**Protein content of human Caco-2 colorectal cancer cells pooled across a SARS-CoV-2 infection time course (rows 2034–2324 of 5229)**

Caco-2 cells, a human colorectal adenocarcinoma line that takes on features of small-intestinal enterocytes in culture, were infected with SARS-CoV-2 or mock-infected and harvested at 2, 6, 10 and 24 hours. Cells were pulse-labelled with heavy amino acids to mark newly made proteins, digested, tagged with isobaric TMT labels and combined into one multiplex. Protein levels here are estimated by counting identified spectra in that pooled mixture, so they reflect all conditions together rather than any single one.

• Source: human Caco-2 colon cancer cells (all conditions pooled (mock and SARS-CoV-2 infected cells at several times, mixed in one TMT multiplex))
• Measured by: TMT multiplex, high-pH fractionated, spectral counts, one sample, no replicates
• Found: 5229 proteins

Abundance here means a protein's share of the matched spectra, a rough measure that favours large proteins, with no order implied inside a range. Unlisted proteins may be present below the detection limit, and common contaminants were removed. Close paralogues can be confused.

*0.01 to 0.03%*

• AARS2
• ABCF3
• ABHD10
• ABHD11
• ABRACL
• ACADS
• ACAP2
• ACSF3
• ADAM10
• ADGRE5
• AKAP12
• ANAPC1
• ANKS4B
• ANP32B
• ANXA9
• APOD
• ARF5
• ARHGEF12
• ARID1A
• ARL8B
• ARMT1
• ARPC1A
• ARRB1
• ATG9A
• ATP5MG
• ATP6V1D
• ATXN2
• AVL9
• BAX
• BMS1
• BYSL
• C11orf54
• CARHSP1
• CARM1
• CASP6
• CAVIN1
• CD63
• CDHR5
• CDK5
• CERS2
• CIAO1
• CISD1
• CISD2
• CLPTM1L
• CNPY2
• COA3
• COG1
• COG2
• COG4
• COPS6
• COQ9
• COX5B
• CPOX
• CPSF2
• CRNKL1
• CRYBG1
• CSK
• CSRP2
• CSTF3
• CTBP1
• CTR9
• CUX1
• DAD1
• DARS2
• DCTN3
• DDI2
• DDX24
• DDX39A
• DDX54
• DDX56
• DECR2
• DHFR
• DIABLO
• DNAJC11
• DPM1
• DPP7
• DYNLRB1
• EIF1
• EIF1AX
• EIF2B5
• ENO3
• ENTPD5
• EPB41
• EPS8L3
• ERC1
• EXOSC7
• FABP5
• FAM107B
• FAM83H
• FANCI
• FKBP2
• FN3KRP
• FNDC3A
• GALC
• GBP1
• GCLM
• GLYR1
• GMPPA
• GOPC
• GOSR1
• GPHN
• GSTM1
• GTF2E2
• GTF2F2
• H2AC21
• H2AC4
• HCCS
• HDGFL2
• HELLS
• HMGCL
• HMGN1
• HNRNPLL
• HPRT1
• HS1BP3
• IDH3G
• IFI35
• IMPA1
• IPO8
• IST1
• ITSN1
• ITSN2
• JPT1
• KPNA4
• LAMB3
• LARP4
• LARP7
• LEMD2
• LPGAT1
• LRRFIP2
• LZTFL1
• MAN1A1
• MAP2K3
• MAVS
• MCMBP
• MCTS1
• MEPCE
• MFF
• MFGE8
• MGST3
• MIX23
• MRPL38
• MRPL46
• MRPS2
• MRPS5
• MT-CO2
• MTCH1
• MTX2
• MVK
• NAA50
• NADSYN1
• NCEH1
• NDC80
• NDRG3
• NDUFAF2
• NDUFAF7
• NELFE
• NEU1
• NHSL3
• NKRF
• NQO2
• NT5DC2
• NUCB2
• NUDCD1
• NUMB
• NUP62
• NUP85
• NUP88
• NUTF2
• OGFR
• OTULIN
• P3H1
• PAF1
• PAIP1
• PANK4
• PARN
• PAWR
• PBDC1
• PBLD
• PCID2
• PCYT1A
• PDE4D
• PDLIM2
• PELP1
• PFDN1
• PHYH
• PHYHIPL
• PIGT
• PKP4
• PLEKHA6
• PLEKHA7
• PLPBP
• PNPO
• POLA1
• POLR1E
• POP1
• PPFIBP1
• PPIG
• PPIL4
• PPIP5K2
• PPP1CB
• PPP1R2
• PPP1R8
• PPP4R1
• PRKCD
• PRPSAP2
• PRXL2A
• PSMG2
• PTGES2
• PTGFRN
• PTPN12
• PTPN2
• PTPRK
• PUM1
• PUM3
• PUS1
• PXN
• PYCR2
• RALB
• RAP1GDS1
• RBM12B
• REEP6
• RFC2
• RFC3
• RHOT2
• RMDN1
• RPA2
• RPRD2
• RPS27
• RRAGC
• RSL24D1
• RUSF1
• SAMHD1
• SEC23B
• SH3GLB1
• SHPK
• SLC12A4
• SLC12A7
• SLC25A10
• SLC30A1
• SMARCE1
• SNRPGP15
• SNX27
• SNX30
• SPINT1
• SPTBN2
• SRM
• SRSF10
• SRSF11
• SSR4
• STAMBP
• STAT5B
• STX7
• STXBP3
• SUGP2
• SURF6
• SYPL1
• TBRG4
• THUMPD1
• THUMPD3
• TIMM13
• TMEM97
• TMX1
• TMX2
• TOMM22
• TPD52L1
• TRIM16
• TRMT1L
• TSG101
• TUBA1C
• TUBB2A
• TYMS
• UBE2Z
• UBE3C
• UBR5
• UTP4
• UTP6
• VPS36
• VPS51
• VPS52
• WDR5
• WDR70
• WDR82
• WFS1
• XAB2
• XYLB
• YARS2
• YME1L1
• ZMYND8
• ZNF207
• ZNF326
• ZRANB2